== yfdH Prophage bactoprenol glucosyl transferase homolog in Escherichia coli ==

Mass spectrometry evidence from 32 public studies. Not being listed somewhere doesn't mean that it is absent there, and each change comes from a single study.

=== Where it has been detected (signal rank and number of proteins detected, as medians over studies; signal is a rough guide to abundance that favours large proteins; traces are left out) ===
  cultured cells (Escherichia coli with Escherichia virus T7) | no. 800 of 2700 (1 study)
  cultured cells (Escherichia coli with Eggerthella lenta) | no. 780 of 1300 (1 study)
  cultured cells | no. 1000 of 2000 (26 studies, middle half 830 to 1100)
  biofilm | no. 1200 of 2400 (1 study)

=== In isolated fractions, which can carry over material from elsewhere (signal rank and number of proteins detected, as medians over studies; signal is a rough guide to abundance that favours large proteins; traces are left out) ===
  cultured cells, Tris/Triton X-100-soluble fraction | no. 130 of 820 (1 study)
  cultured cells, membrane vesicles, gradient fraction 4 | no. 200 of 2000 (1 study)
  cultured cells, membrane vesicles, gradient fraction 3 | no. 210 of 1600 (1 study)
  cultured cells, membrane vesicles, gradient fraction 5 | no. 240 of 2000 (1 study)
  cultured cells, Tris/SDS-soluble fraction | no. 160 of 650 (1 study)
  cultured cells, membrane vesicles, gradient fraction 2 | no. 190 of 760 (1 study)
  cultured cells, membrane vesicles, gradient fraction 6 | no. 330 of 2000 (1 study)
  cultured cells, insoluble fraction | no. 340 of 1900 (1 study)
  cultured cells, membranes | no. 390 of 2000 (1 study)
  cultured cells, membrane vesicles, gradient fraction 7 | no. 450 of 2000 (1 study)
  cultured cells, protein aggregates | no. 520 of 2400 (1 study)

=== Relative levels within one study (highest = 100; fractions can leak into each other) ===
  fractions of cultured cells: membrane vesicles, gradient fraction 4 100, membrane vesicles, gradient fraction 3 86, membrane vesicles, gradient fraction 5 81, membrane vesicles, gradient fraction 6 56, down to membrane vesicles 23
  fractions of cultured cells: Tris/Triton X-100-soluble fraction 100, Tris/SDS-soluble fraction 62

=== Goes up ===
  Escherichia coli BW25113 cultures | CP4-57 prophage deletion vs wild type, mid-log in LB | 2.5× (n=3)
  Escherichia coli BW25113 cultures | ssrA deletion vs wild type, mid-log in LB | 2.5× (n=3)
  Escherichia coli BW25113 cultures carrying the pMW118 vector | CP4-57 prophage deletion vs wild type, both with pMW118 vector | 2.2× (n=3)
  Escherichia coli BW25113 cultures carrying the pMW118 vector | ssrA deletion vs wild type, both with pMW118 vector | 1.8× (n=3); this study has 2 more such comparisons
  uropathogenic Escherichia coli CFT073 cells grown in MOPS glucose minimal medium | fur ryhB double deletion vs wild type, aerobic growth | 3.6× (n=3)
  Escherichia coli K-12 MG1655 cells grown in MOPS glucose minimal medium | aerobic vs anaerobic growth, wild type | 2.4× (n=3)
  Escherichia coli K-12 DH5α cells grown in M9LB medium | exponential phase vs lag phase | 1.4× (n=3)
  Escherichia coli K-12 MG1655 cultures | 5x rnpA49 amplification vs rnpA49 parent, both at 40 C | 1.3× (n=2)
  engineered formatotrophic Escherichia coli K4 strains | K4M* strain vs K4e parental strain | quantified only in K4M* (n=3)
  engineered formatotrophic Escherichia coli K4 strains | evolved K4Me2 vs K4e parental strain | quantified only in K4Me2 (n=3)

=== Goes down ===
  Escherichia coli K-12 cells | editing-deficient IleRS vs wild-type IleRS, both with clpB deletion and valine added | 1.9× (n=4)
  Escherichia coli K-12 cells | editing-deficient IleRS vs wild-type IleRS, both with clpB deletion and norvaline added | 2.3× (n=4)
  Escherichia coli K-12 cells | valine added vs no addition, editing-deficient IleRS with clpB deletion | 1.9× (n=4)
  Escherichia coli K-12 cells | norvaline added vs no addition, editing-deficient IleRS with clpB deletion | 2.2× (n=4); this study has 2 more such comparisons
  Escherichia coli MG1655 cultures grown to mid-log phase | rpoB H526Y mutant vs wild type | 2.4× (n=3)
  Escherichia coli K-12 DH5α cells grown in M9LB medium | early stationary phase vs exponential phase | 1.3× (n=3)
  soluble fraction of E. coli delta metC cells grown in minimal medium to stationary phase | Resc4 expression vs natural metC expression | quantified only in metC soluble (n=3)

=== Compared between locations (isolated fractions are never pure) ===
  Escherichia coli K-12 MG1655 cells grown in LB to early stationary phase | Tris/Triton X-100-soluble fraction vs Tris-soluble fraction | quantified only in Triton-soluble (n=3)
  Escherichia coli K-12 MG1655 cells grown in LB to early stationary phase | Tris/SDS-soluble fraction vs Tris-soluble fraction | quantified only in SDS-soluble (n=3)